GCC2 (GRIP and coiled-coil domain containing 2), Chlorocebus sabaeus

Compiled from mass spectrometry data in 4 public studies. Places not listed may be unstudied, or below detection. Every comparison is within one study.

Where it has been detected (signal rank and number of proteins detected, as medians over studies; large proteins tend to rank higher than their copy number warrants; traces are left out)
* Vero E6 cells: no. 1700 of 6100 (1 study)
* Vero E6 cells (Chlorocebus sabaeus with Severe acute respiratory syndrome coronavirus 2): no. 2500 of 4400 (3 studies, 1800 to 2600)
* COS-7 cells: no. 4100 of 7900 (1 study)